## Caenorhabditis elegans CELE_Y67D8C.9 – Aminopeptidase [H2L0M5]

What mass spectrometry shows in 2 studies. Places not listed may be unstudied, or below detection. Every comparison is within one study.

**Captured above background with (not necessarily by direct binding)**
* SUTU-7::TurboID pull-down vs rab-3 promoter TurboID control pull-down [streptavidin pull-downs from whole-worm lysates of Caenorhabditis elegans]: 11× (n=3)
* SUTU-7::TurboID pull-down vs SEC-61.B TurboID control [streptavidin pull-downs of biotinylated proteins from whole L4/young adult Caenorhabditis elegans MP3 strain]: 3.7× (n=3)
* SUTU-7::TurboID pull-down in maco-1 mutant vs SEC-61.B TurboID control [streptavidin pull-downs of biotinylated proteins from whole L4/young adult Caenorhabditis elegans MP3 strain]: 2.9× (n=3)